== Streptomyces coelicolor SCO0392 (Methyltransferase) ==

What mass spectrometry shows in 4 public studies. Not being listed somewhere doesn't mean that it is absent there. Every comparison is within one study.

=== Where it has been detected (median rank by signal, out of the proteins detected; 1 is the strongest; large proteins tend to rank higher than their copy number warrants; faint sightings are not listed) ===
• cultured cells  rank 860 of 1900 (4 studies, 290 to 1200)

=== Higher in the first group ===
• mycelium of Streptomyces coelicolor M145 from batch fermentations | 41 h vs 29 h after inoculation (after vs before phosphate depletion) | 6.1x (n=3)
• mycelium of Streptomyces coelicolor M1152 from batch fermentations | 65 h vs 33 h after inoculation (after vs before phosphate depletion) | 3.9x (n=3)
• Streptomyces coelicolor colonies grown on SFM agar | strain 2H1A vs wild type | 3.2x (n=3)
• Streptomyces coelicolor colonies grown on SFM agar | strain 8H1B vs wild type | 2.2x (n=3)
• Streptomyces coelicolor colonies grown on SFM agar | strain 9H1B vs wild type | 2.2x (n=3)
• Streptomyces coelicolor A3(2) scbA deletion strains grown on solid 79NG medium | atrA overexpression vs empty vector, both in scbA deletion strain, 27 h | 6.2x (n=3)